**Chaetomium thermophilum 60S ribosomal protein L22-like protein (CTHT_0052850)**

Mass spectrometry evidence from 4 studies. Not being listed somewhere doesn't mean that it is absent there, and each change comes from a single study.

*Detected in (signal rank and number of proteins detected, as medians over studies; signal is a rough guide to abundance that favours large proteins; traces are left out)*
cultured cells [#55 of 5000 (1 study)]
mycelium [#990 of 3700 (1 study)]

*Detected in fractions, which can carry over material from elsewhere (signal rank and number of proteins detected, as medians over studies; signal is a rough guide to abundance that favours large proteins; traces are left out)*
cultured cells, high-molecular-weight SEC fractions [#33 of 3000 (1 study)]

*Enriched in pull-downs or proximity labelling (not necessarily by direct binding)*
IgG-Sepharose TAP pull-outs from mycelium of Chaetomium thermophilum; Naa15 pull-down vs untagged wild-type control: 3.5× (n=3)